**WASF1, Wiskott-Aldrich syndrome protein family member, Macaca fascicularis**

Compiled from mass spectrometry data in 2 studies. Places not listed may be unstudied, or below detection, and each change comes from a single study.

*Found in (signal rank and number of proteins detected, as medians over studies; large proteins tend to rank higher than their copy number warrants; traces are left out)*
cerebral cortex  no. 830 of 5300 (1 study)
spinal cord  no. 2700 of 5200 (1 study)

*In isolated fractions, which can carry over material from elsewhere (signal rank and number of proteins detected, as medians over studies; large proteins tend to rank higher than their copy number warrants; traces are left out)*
cerebral cortex, synaptosomes  no. 640 of 7900 (1 study)